Title: SPBC1773.04, Putative uncharacterized oxidoreductase C1773.04 in Schizosaccharomyces pombe [O94563]

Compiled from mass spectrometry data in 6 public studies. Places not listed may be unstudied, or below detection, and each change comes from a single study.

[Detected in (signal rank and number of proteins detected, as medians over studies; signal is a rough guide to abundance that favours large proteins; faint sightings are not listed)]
- cultured cells — rank 490 of 1800 (4 studies, 420 to 620)

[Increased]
- Schizosaccharomyces pombe whole-cell lysates | phosphate-free medium for 12 h vs before starvation | 1.3×
- culture medium of Schizosaccharomyces pombe cells grown in defined synthetic medium for 12 h | phosphate starvation for 12 h vs phosphate-replete medium | 3.4× (n=3)